== CAR 16:0;O ==

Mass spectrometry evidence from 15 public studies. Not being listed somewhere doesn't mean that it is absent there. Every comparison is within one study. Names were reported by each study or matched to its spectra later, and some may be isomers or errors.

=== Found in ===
- liver (Mus musculus); 4 studies
- feces (Homo sapiens); 2 studies
- cecal contents (Mus musculus); 2 studies
- blood plasma (Mus musculus); 2 studies
- blood serum (Homo sapiens); 1 study
- clear cell renal cell carcinoma (Homo sapiens); 1 study
- kidney (Homo sapiens); 1 study
- epididymal adipose tissue (Mus musculus); 1 study
- cerebral cortex (Mus musculus); 1 study
- skeletal muscle (Mus musculus); 1 study
- liver tumor (Mus musculus); 1 study
- portal vein plasma (Mus musculus); 1 study
- blood serum (Rattus norvegicus); 1 study

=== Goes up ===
- serum of male student race-walking athletes; immediately after race walk vs before race walk: 2.6x (n=19)
- cecal contents of 129S1/SvImJ mice; high-fat diet (placebo water) vs chow diet: 7x (n=4)
- cecal contents of C57BL/6J mice; high-fat diet (placebo water) vs chow diet: 2.3x (n=3)
- cecal contents of C57BL/6J mice; metronidazole vs placebo, both on high-fat diet: 3.8x (n=4)
- cecal contents of C57BL/6J mice; vancomycin vs placebo, both on high-fat diet: 2x (n=4)
- cecal contents of male 129S1 mice fed a high-fat diet vs cecal contents of male C57BL/6J mice fed a high-fat diet; 129S1 vs C57BL/6J: 11x (n=6)
- cecal contents of male 129S6 mice fed a high-fat diet vs cecal contents of male C57BL/6J mice fed a high-fat diet; 129S6 vs C57BL/6J: 4.2x (n=6)
- feces of infants and young children; age 2 months vs birth: 2.3x (n=40)
- human adjacent normal kidney tissue from patients with clear cell renal cell carcinoma; warm ischaemia (10-60 min) after resection vs intraoperative in vivo sampling: 2.9x (n=5)
- liver of pregnant mice at gestational day 17; LPS (5 h) vs vehicle: 1.8x (n=7)

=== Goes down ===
- cecal contents of 129S1/SvImJ mice; metronidazole vs placebo, both on high-fat diet: 2.9x (n=4)
- cecal contents of 129S1/SvImJ mice; vancomycin vs placebo, both on high-fat diet: 3x (n=4)
- embryos of Caenorhabditis elegans; parental P. vranovensis exposure vs parental E. coli HB101: 7.1x (n=2)
- feces of infants and young children; age 24 months vs birth: 5.5x (n=40)
- femoral muscle of male C57BL/6J mice; aged (112 weeks) vs young (8 weeks): 1.6x (n=5)